Title: Chitinase domain-containing protein 1 (chid1), Danio rerio [Q7SYK0]

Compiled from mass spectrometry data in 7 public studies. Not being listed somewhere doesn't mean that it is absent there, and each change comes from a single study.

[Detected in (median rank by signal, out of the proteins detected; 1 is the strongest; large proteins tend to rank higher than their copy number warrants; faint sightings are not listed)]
* retina; rank 480 of 1300 (1 study)
* liver; rank 1300 of 5200 (1 study)
* embryo; rank 2700 of 7700 (1 study)
* sperm; rank 2500 of 4700 (1 study)
* PAC2 cells; rank 3000 of 6400 (1 study)
* larva; rank 3000 of 6000 (1 study)
* larval trunk; rank 3800 of 6800 (1 study)